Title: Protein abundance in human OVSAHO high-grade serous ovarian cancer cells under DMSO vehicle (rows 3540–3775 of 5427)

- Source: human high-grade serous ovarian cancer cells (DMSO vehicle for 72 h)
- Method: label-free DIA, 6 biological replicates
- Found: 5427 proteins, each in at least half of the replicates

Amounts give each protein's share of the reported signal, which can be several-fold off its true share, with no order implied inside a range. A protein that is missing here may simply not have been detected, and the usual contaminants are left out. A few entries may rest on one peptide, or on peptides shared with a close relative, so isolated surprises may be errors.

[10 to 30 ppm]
Peroxisomal acyl-coenzyme A oxidase 1 (ACOX1); Acylphosphatase-1 (ACYP1); Adenosine deaminase (ADA); Disintegrin and metalloproteinase domain-containing protein 17 (ADAM17); Type-1 angiotensin II receptor-associated protein (AGTRAP); Transcription factor Gibbin (AHDC1); Axin interactor, dorsalization-associated protein (AIDA); Ankyrin repeat and MYND domain-containing protein 2 (ANKMY2); Cotranscriptional regulator ARB2A (ARB2A); Isoaspartyl peptidase/L-asparaginase (ASRGL1); Renin receptor (ATP6AP2); V-type proton ATPase subunit E 1 (ATP6V1E1); Gamma-butyrobetaine dioxygenase (BBOX1); B-cell receptor-associated protein 29 (BCAP29); B-cell lymphoma/leukemia 10 (BCL10); BET1-like protein (BET1L); Biogenesis of lysosome-related organelles complex 1 subunit 6 (BLOC1S6); BSD domain-containing protein 1 (BSDC1); Uncharacterized protein C1orf226 (C1orf226); Ashwin (C2orf49); Caspase-7 (CASP7); Mitochondrial potassium channel (CCDC51); Pre-mRNA-processing factor 17 (CDC40); Cyclin-dependent kinase 12 (CDK12); Centromere protein S (CENPS); Centrosomal protein of 131 kDa (CEP131).
Chromodomain-helicase-DNA-binding protein 1-like (CHD1L); Chromosome transmission fidelity protein 18 homolog (CHTF18); Calmegin (CLGN); Chloride intracellular channel protein 3 (CLIC3); Cap-specific mRNA (nucleoside-2'-O-)-methyltransferase 1 (CMTR1); CCR4-NOT transcription complex subunit 11 (CNOT11); COMM domain-containing protein 9 (COMMD9); Catechol O-methyltransferase (COMT); Ubiquinone biosynthesis O-methyltransferase, mitochondrial (COQ3); CREB-binding protein (CREBBP); Protein disulfide isomerase CRELD2 (CRELD2); Lambda-crystallin homolog (CRYL1); CTP synthase 2 (CTPS2); RNA polymerase-associated protein CTR9 homolog (CTR9); CTTNBP2 N-terminal-like protein (CTTNBP2NL); CUE domain-containing protein 2 (CUEDC2); Cytochrome b-245 light chain (CYBA); CYHR1; DDB1- and CUL4-associated factor 11 (DCAF11); Deoxycytidine kinase (DCK); Deoxycytidylate deaminase (DCTD); Probable ATP-dependent RNA helicase DDX10 (DDX10); Diacylglycerol O-acyltransferase 1 (DGAT1); 2-oxoadipate dehydrogenase complex component E1 (DHTKD1); ATP-dependent DNA/RNA helicase DHX36 (DHX36); Pre-mRNA-splicing factor ATP-dependent RNA helicase PRP16 (DHX38).
DnaJ homolog subfamily C member 5 (DNAJC5); Dedicator of cytokinesis protein 7 (DOCK7); 2-(3-amino-3-carboxypropyl)histidine synthase subunit 2 (DPH2); Desmoglein-2 (DSG2); Dual specificity protein phosphatase 23 (DUSP23); Cytoplasmic dynein 2 heavy chain 1 (DYNC2H1); Enhancer of mRNA-decapping protein 3 (EDC3); EH domain-binding protein 1-like protein 1 (EHBP1L1); Translation initiation factor eIF2B subunit beta (EIF2B2); ELMO domain-containing protein 2 (ELMOD2); Transcription elongation factor 1 homolog (ELOF1); Echinoderm microtubule-associated protein-like 3 (EML3); Exocyst complex component 7 (EXOC7); Phenylalanine--tRNA ligase, mitochondrial (FARS2); F-BAR and double SH3 domains protein 1 (FCHSD1); Polypeptide N-acetylgalactosaminyltransferase 3 (GALNT3); Golgi-specific brefeldin A-resistance guanine nucleotide exchange factor 1 (GBF1); Gem-associated protein 6 (GEMIN6); ADP-ribosylation factor-binding protein GGA1 (GGA1); Glutaredoxin-related protein 5, mitochondrial (GLRX5); Guanine nucleotide-binding protein G(q) subunit alpha (GNAQ); Nucleolar GTP-binding protein 2 (GNL2); Golgin subfamily A member 5 (GOLGA5); GPN-loop GTPase 1 (GPN1); Protein Aster-A (GRAMD1A); Glycogen synthase kinase-3 alpha (GSK3A).
Glutathione S-transferase Mu 1 (GSTM1); Transcription initiation factor IIA subunit 1 (GTF2A1); Transcription initiation factor IIB (GTF2B); GDH/6PGL endoplasmic bifunctional protein (H6PD); Histidine--tRNA ligase, mitochondrial (HARS2); Haloacid dehalogenase-like hydrolase domain-containing protein 3 (HDHD3); Hepatocyte growth factor activator serine protease (HGFAC); HLA class I histocompatibility antigen, C alpha chain (HLA-C); Hydroxymethylglutaryl-CoA lyase, mitochondrial (HMGCL); Hydroxymethylglutaryl-CoA synthase, cytoplasmic (HMGCS1); Heterogeneous nuclear ribonucleoprotein L-like (HNRNPLL); HCLS1-binding protein 3 (HS1BP3); NF-kappa-B essential modulator (IKBKG); Inner centromere protein (INCENP); Integrator complex subunit 3 (INTS3); Interferon regulatory factor 3 (IRF3); Interferon-stimulated 20 kDa exonuclease-like 2 (ISG20L2); Isochorismatase domain-containing protein 1 (ISOC1); Integrin alpha-2 (ITGA2); Keratinocyte-associated transmembrane protein 2 (KCT2); Lysine-specific demethylase 3B (KDM3B); Kelch-like ECH-associated protein 1 (KEAP1); KH domain-containing, RNA-binding, signal transduction-associated protein 3 (KHDRBS3); Kinesin-like protein KIF1A (KIF1A); Kinesin-like protein KIF3A (KIF3A); Protein KTI12 homolog (KTI12).
L-2-hydroxyglutarate dehydrogenase, mitochondrial (L2HGDH); Ragulator complex protein LAMTOR3 (LAMTOR3); LIM domain-binding protein 1 (LDB1); LEM domain-containing protein 2 (LEMD2); Inner nuclear membrane protein Man1 (LEMD3); LIM and senescent cell antigen-like-containing domain protein 1 (LIMS1); Leiomodin-1 (LMOD1); Leucine-rich repeat and calponin homology domain-containing protein 2 (LRCH2); Endoplasmic reticulum mannosyl-oligosaccharide 1,2-alpha-mannosidase (MAN1B1); Serine/threonine-protein kinase MARK2 (MARK2); Mediator of RNA polymerase II transcription subunit 20 (MED20); Menin (MEN1); N(6)-adenosine-methyltransferase non-catalytic subunit METTL14 (METTL14); Alpha-1,6-mannosyl-glycoprotein 2-beta-N-acetylglucosaminyltransferase (MGAT2); Corrinoid adenosyltransferase MMAB (MMAB); ATPase MORC2 (MORC2); RNA-binding protein Musashi homolog 2 (MSI2); E3 ubiquitin-protein ligase MYCBP2 (MYCBP2); Unconventional myosin-XVIIIa (MYO18A); Unconventional myosin-IXb (MYO9B); NBAS subunit of NRZ tethering complex (NBAS); Kinetochore protein NDC80 homolog (NDC80); Complex I intermediate-associated protein 30, mitochondrial (NDUFAF1); Adaptin ear-binding coat-associated protein 1 (NECAP1); E3 ubiquitin-protein ligase NEDD4-like (NEDD4L); Cysteine desulfurase (NFS1).
NF-X1-type zinc finger protein NFXL1 (NFXL1); Nicotinamide/nicotinic acid mononucleotide adenylyltransferase 1 (NMNAT1); RNA-binding protein NOB1 (NOB1); Kinetochore-associated protein NSL1 homolog (NSL1); Protein FAN (NSMAF); Uridine diphosphate glucose pyrophosphatase NUDT14 (NUDT14); Nuclear pore complex protein Nup133 (NUP133); Nucleoporin Nup43 (NUP43); Nucleoporin p58/p45 (NUP58); Nucleolar and spindle-associated protein 1 (NUSAP1); ORC ubiquitin ligase 1 (OBI1); OCIA domain-containing protein 2 (OCIAD2); 3-oxoacyl-[acyl-carrier-protein] synthase, mitochondrial (OXSM); Transmembrane prolyl 4-hydroxylase (P4HTM); Poly(ADP-ribose) glycohydrolase (PARG); PDZ domain-containing protein 8 (PDZD8); 6-phosphofructo-2-kinase/fructose-2,6-bisphosphatase 2 (PFKFB2); Lysine-specific demethylase PHF2 (PHF2); Phosphatidylinositol 4-kinase beta (PI4KB); GPI-anchor transamidase (PIGK); cAMP-dependent protein kinase inhibitor gamma (PKIG); Pleckstrin homology domain-containing family G member 2 (PLEKHG2); Pleiotropic regulator 1 (PLRG1); Mitochondrial-processing peptidase subunit alpha (PMPCA); DNA polymerase epsilon subunit 4 (POLE4); DNA-directed RNA polymerase II subunit GRINL1A (POLR2M).
Nuclear envelope pore membrane protein POM 121C (POM121C); Serine/threonine-protein phosphatase 2A 56 kDa regulatory subunit alpha isoform (PPP2R5A); Proline and serine-rich protein 2 (PROSER2); Serine/threonine-protein kinase PRP4 homolog (PRP4K); Exopolyphosphatase PRUNE1 (PRUNE1); Proteasome subunit beta type-10 (PSMB10); N-acetyltaurine hydrolase (PTER); Prostaglandin reductase 1 (PTGR1); Tyrosine-protein phosphatase non-receptor type 14 (PTPN14); Rab5 GDP/GTP exchange factor (RABGEF1); RNA-binding protein 33 (RBM33); RNA-binding motif protein, X-linked 2 (RBMX2); Retinol dehydrogenase 11 (RDH11); Mitochondrial Rho GTPase 2 (RHOT2); Serine/threonine-protein kinase RIO1 (RIOK1); Ribosomal oxygenase 1 (RIOX1); Regulator of microtubule dynamics protein 1 (RMDN1); Protein XRP2 (RP2); Regulation of nuclear pre-mRNA domain-containing protein 2 (RPRD2); Ribosomal RNA-processing protein 7 homolog A (RRP7A); Phosphatidylinositol-3-phosphatase SAC1 (SACM1L); Splicing factor, arginine/serine-rich 19 (SCAF1); Selenoprotein F (SELENOF); Small glutamine-rich tetratricopeptide repeat-containing protein beta (SGTB); SLAIN motif-containing protein 2 (SLAIN2); Proton-coupled zinc antiporter SLC30A9, mitochondrial (SLC30A9).
Solute carrier family 35 member E1 (SLC35E1); Solute carrier family 52, riboflavin transporter, member 2 (SLC52A2); Stromal membrane-associated protein 1 (SMAP1); Stromal membrane-associated protein 2 (SMAP2); SWI/SNF-related matrix-associated actin-dependent regulator of chromatin subfamily D member 1 (SMARCD1); Survival motor neuron protein (SMN1); Sphingomyelin phosphodiesterase 4 (SMPD4); Vinexin (SORBS3); SPRY domain-containing protein 4 (SPRYD4); Serine palmitoyltransferase 2 (SPTLC2); RNA polymerase II subunit A C-terminal domain phosphatase SSU72 (SSU72); Cohesin subunit SA-1 (STAG1); Signal transducing adapter molecule 2 (STAM2); Serine/threonine-protein kinase 33 (STK33); Stonin-1 (STON1); Striatin-3 (STRN3); Striatin-4 (STRN4); Syntaxin-4 (STX4); Syntaxin-5 (STX5); Syntaxin-6 (STX6); Succinate--CoA ligase [ADP-forming] subunit beta, mitochondrial (SUCLA2); SYNJ2BP-COX16; Synergin gamma (SYNRG); Transcription initiation factor TFIID subunit 9 (TAF9); Serine/threonine-protein kinase TBK1 (TBK1); Transcription factor 20 (TCF20).
Transcriptional enhancer factor TEF-1 (TEAD1); THO complex subunit 6 (THOC6); THO complex subunit 7 (THOC7); Tight junction protein 2 (TJP2); TP53-regulated inhibitor of apoptosis 1 (TRIAP1); Transcription intermediary factor 1-alpha (TRIM24); Zinc finger protein RFP (TRIM27); E3 ubiquitin-protein ligase TRIM65 (TRIM65); tRNA (guanine(27)-N(2))-dimethyltransferase (TRMT1L); tRNA-splicing endonuclease subunit Sen15 (TSEN15); Gamma-taxilin (TXLNG); UDP-N-acetylhexosamine pyrophosphorylase (UAP1); Ubiquitin-associated protein 1 (UBAP1); Ubiquitin-conjugating enzyme E2 S (UBE2S); Ubiquitin domain-containing protein 2 (UBTD2); Ubiquitin carboxyl-terminal hydrolase 19 (USP19); Ubiquitin carboxyl-terminal hydrolase 47 (USP47); Small subunit processome component 20 homolog (UTP20); Protein UXT (UXT); Vesicle-associated membrane protein 3 (VAMP3); Vitamin K epoxide reductase complex subunit 1-like protein 1 (VKORC1L1); Vacuolar protein sorting-associated protein 72 homolog (VPS72); WW domain-containing adapter protein with coiled-coil (WAC); WD repeat-containing protein 75 (WDR75); DNA repair protein complementing XP-C cells (XPC); Zinc finger CCHC domain-containing protein 8 (ZCCHC8).
Zinc finger MYM-type protein 4 (ZMYM4); E3 ubiquitin-protein ligase ZNF598 (ZNF598).